Urine lipids in human Alport syndrome compared with healthy controls (positive-ion LC-MS)

Alport syndrome is an inherited kidney disease caused by mutations in the type IV collagen genes COL4A3, COL4A4 or COL4A5, which weaken the glomerular basement membrane and cause blood in the urine and progressive kidney damage. Urine from patients with the autosomal dominant or X-linked form was compared with urine from healthy volunteers. Lipids were extracted with methanol and ethanol and measured by reversed-phase liquid chromatography and time-of-flight mass spectrometry in positive ion mode.

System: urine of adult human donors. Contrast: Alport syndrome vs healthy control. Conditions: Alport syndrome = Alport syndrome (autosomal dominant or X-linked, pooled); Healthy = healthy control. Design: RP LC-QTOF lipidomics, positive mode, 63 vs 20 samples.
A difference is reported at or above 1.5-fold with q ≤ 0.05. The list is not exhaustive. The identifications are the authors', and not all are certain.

Of 180 compounds compared, none was higher and 1 lower in “Alport syndrome” than in “Healthy”.

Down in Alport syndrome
compound	fold_change
CAR 11:1	2.5×

The medium-chain acylcarnitine CAR 11:1 was lower in Alport urine, about 2.5-fold. Acylcarnitines shuttle fatty acids into mitochondria for β-oxidation, and their urinary levels reflect both circulating levels and how the kidney tubules handle them.